# eIF2alpha (Eukaryotic translation initiation factor 2 subunit 1), Plasmodium falciparum [Q8IBH7]

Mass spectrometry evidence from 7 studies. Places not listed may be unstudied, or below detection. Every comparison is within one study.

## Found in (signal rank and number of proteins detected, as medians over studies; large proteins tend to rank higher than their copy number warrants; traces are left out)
cultured cells [#370 of 3800 (2 studies, 340 to 400)]
asexual blood stage (Plasmodium falciparum with Homo sapiens) [#640 of 5900 (1 study)]
ookinetes [#330 of 1400 (1 study)]
stage V gametocytes [#590 of 2300 (1 study)]
gametocytes [#790 of 3300 (2 studies, 480 to 1100)]

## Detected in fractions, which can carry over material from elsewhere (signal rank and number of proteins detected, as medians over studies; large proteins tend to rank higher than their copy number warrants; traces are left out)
gametocytes, 45-60% sucrose fraction [#320 of 1700 (1 study)]
gametocytes, 25-35% sucrose fraction [#330 of 1600 (1 study)]
gametocytes, 35-45% sucrose fraction [#500 of 1700 (1 study)]